Lipid profile of freeze-dried Honeoye strawberry (Fragaria x ananassa), positive-ion reversed-phase LC-MS

Honeoye strawberries bought at a grocery store were rinsed, cut, freeze-dried and ground, and their lipids were profiled by reversed-phase LC with quadrupole time-of-flight mass spectrometry in positive ion mode. The strawberry fruit is a swollen receptacle bearing the small seed-like achenes on its surface.

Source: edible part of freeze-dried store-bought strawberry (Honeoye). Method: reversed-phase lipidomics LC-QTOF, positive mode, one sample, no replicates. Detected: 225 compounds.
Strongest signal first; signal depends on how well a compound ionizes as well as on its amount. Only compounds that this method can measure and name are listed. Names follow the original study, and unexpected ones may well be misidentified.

- DGDG 18:2_18:4
- PC 34:3
- PC 34:2
- DGDG 16:0_18:3
- MGDG 18:2_18:3
- PC 18:3_18:3
- PC 36:4
- PC 36:5
- TG 54:9
- SQDG 16:0_18:3
- DG 18:3_18:3
- MGDG 16:0_18:3
- PC 36:3
- PG 16:0_16:1
- PG 16:1_18:3
- PE 16:0_18:3
- SQDG 18:3_18:3
- TG 52:5
- TG 16:0_18:3_18:3
- PG 16:0_16:0
- DGDG 18:2_18:3
- DG 18:2_18:3
- DG 34:2
- LPC 18:3
- DG 16:0_18:3
- PE 34:2
- PC 34:1
- MGDG 18:1_18:3
- MGDG 16:1_18:3
- PC 18:0_18:3
- PC 40:4
- PI 34:2
- PI 32:0
- HBMP 18:1_18:1_18:2
- PC 36:2
- DGDG 18:0_18:3
- HexCer 18:1;O3/22:0;O
- PE 18:2_18:3
- HexCer 18:1;O3/26:0;O
- PG 16:0_18:2
- MGDG 18:3_20:3
- SQDG 18:2_18:3
- DGDG 16:0_16:0
- LPC 16:0
- PG 16:0_18:3
- DGDG 18:1_18:3
- DGDG 16:0_18:2
- DG 36:4
- MGDG 16:0_18:2
- HexCer 18:1;O3/24:0;O
- SQDG 18:0_18:3
- MGDG 16:3_18:3
- HBMP 18:1_18:1_18:1
- HexCer 18:1;O3/16:0;O
- MGDG 18:0_18:3
- MGDG 16:2_18:3
- DGDG 18:3_20:3
- HexCer 18:1;O3/18:0;O
- DGDG 17:2_18:4
- LPC 18:2
- PE 18:3_18:3
- PE 18:0_18:3
- PG 16:1_18:1
- PC 35:2
- DGDG 16:1_18:3
- PS 38:3
- Cer 18:1;O3/26:0
- DG 36:3
- TG 54:8
- PC 36:1
- Cer 18:1;O3/22:0
- DG 34:1
- TG 50:3
- PC 38:4
- HexCer 18:1;O3/23:0;O
- MGDG 18:1_18:2
- PC 35:3
- PG 16:0_18:1
- DG 18:0_18:3
- HexCer 18:1;O3/20:0;O
- DGDG 17:0_18:3
- PC 18:3_20:2
- PS 38:2
- PC 16:1_18:3
- DG 18:0_18:0
- PC 38:6
- SQDG 18:1_18:3
- TG 50:2
- HexCer 18:1;O3/25:0;O
- PI 34:1
- TG 16:1_18:2_18:3
- Cer 18:1;O3/23:0
- PI 36:2
- PE 36:2
- Cer 18:1;O3/25:0
- PE 16:0_18:1
- PC 37:6
- LPC 18:0
- TG 52:6
- PC 33:2
- PC 32:0
- LPE 18:3
- DG 18:0_18:2
- LPE 16:0
- HBMP 18:0_18:0_18:2
- MGDG 18:3_20:2
- PC 33:3
- PG 18:0_16:1
- DGDG 18:0_18:2
- PE 36:3
- PC 32:1
- CE 20:2
- LPC 18:1
- PC 38:3
- Cer 18:1;O3/24:0
- TG 13:1_18:1_18:3
- HexCer 18:1;O3/28:0;O
- TG 18:0_18:0_18:0
- DG 36:2
- DG 16:0_18:0
- HBMP 16:0_16:0_18:3
- PC 35:4
- PI 36:5
- PI 36:4
- PE 38:7
- Cer 18:1;O3/27:0
- DGDG 18:1_18:2
- TG 16:1_18:3_18:3
- PC 32:2
- PE 18:3_20:0
- PE 18:2_20:0
- PC 38:5
- TG 50:1
- PC 34:4
- LPE 18:2
- PC 38:2
- HexCer 18:1;O3/27:0;O
- Cer 18:0;O3/24:0
- TG 53:5
- PS 34:2
- TG 17:2_18:3_18:3
- TG 52:0
- PE 14:0_18:2
- DG 36:1
- TG 24:0
- PC 35:5
- TG 17:1_18:2_18:3
- DGDG 16:2_18:3
- PS 36:3
- PC 35:1
- DG 18:3_20:0
- PC O-44:2
- PC 32:3
- HBMP 16:0_18:2_18:2
- PE 36:4
- DG 34:3
- TG 17:0_18:3_18:3
- PE 18:3_24:0
- PC 37:5
- TG 51:5
- PC 33:1
- PC 34:0
- TG 17:2_18:2_18:3
- DG 18:2_20:0
- PI 36:3
- TG 28:0
- PC 37:2
- PC 33:4
- PE 36:5
- PE 40:9
- TG 15:0_18:3_18:3
- PI 34:3
- PE 35:2
- TG 18:2_18:3_20:3
- TG 48:1
- MGDG 18:1_18:1
- TG 52:1
- CAR 14:2
- AcylGlcADG 16:0_16:0_18:2
- TG 49:1
- LPC 20:0
- Cer 18:2;O2/16:1
- PE 18:2_23:0
- TG 48:2
- PC 30:0
- PE 36:1
- PG 18:2_18:3
- PE 15:0_18:2
- PE 15:0_18:3
- TG 19:1_18:2_18:2
- TG 49:2
- SM 40:1;O2
- Cer 18:1;O3/23:1
- TG 51:2
- TG 46:1
- DG 18:2_22:0
- TG 19:1_18:2_18:3
- TG 56:0
- AcylGlcADG 18:2_16:0_18:2
- GlcADG 16:0_18:2
- CE 20:3
- TG 48:3
- TG 53:2
- LPC 16:1
- CAR 10:0
- CAR 12:1
- PC O-43:3
- PE 38:5
- LPC 20:2
- TG 53:0
- PC 33:0
- CAR 10:1
- SM 42:2;O2
- CAR 14:1
- TG 44:1
- LPC 20:1
- DG 18:2_20:1
- LPC 17:1
- LPC 20:3
- LacCer 18:1;O2/16:0
- PC O-36:5
- TG 55:1
- GlcCer 18:1;O2/22:0
- PC 31:0
- LPC 20:5

Plastid glycolipids are prominent: digalactosyl-, monogalactosyl- and sulfoquinovosyldiacylglycerols with alpha-linolenic (18:3) chains, along with phosphatidylglycerols carrying 16:1, a chain typical of chloroplast membranes. Polyunsaturated phosphatidylcholines are also abundant.